# Coatomer subunit delta (ARCN1), Equus caballus [A0A3Q2IE84]

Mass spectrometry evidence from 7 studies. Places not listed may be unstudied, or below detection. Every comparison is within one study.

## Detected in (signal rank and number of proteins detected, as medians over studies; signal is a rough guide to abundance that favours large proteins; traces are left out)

* myofibroblasts  no. 400 of 3200 (1 study)
* superficial digital flexor tendon  no. 520 of 4600 (1 study)
* common digital extensor tendon  no. 490 of 3800 (1 study)
* articular cartilage  no. 500 of 3000 (1 study)
* deep digital flexor tendon  no. 600 of 3900 (1 study)
* endometrium  no. 590 of 2000 (1 study)
* dental pulp  no. 430 of 880 (1 study)
* right atrium  no. 1100 of 4800 (1 study)
* right ventricle  no. 1100 of 4600 (1 study)
* left ventricle  no. 1200 of 4500 (1 study)
* left atrium  no. 1100 of 3500 (2 studies, 1100 to 1200)

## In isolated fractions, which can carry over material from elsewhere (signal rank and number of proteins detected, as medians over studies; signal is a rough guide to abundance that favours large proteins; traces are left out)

* myofibroblasts, culture medium  no. 180 of 610 (1 study)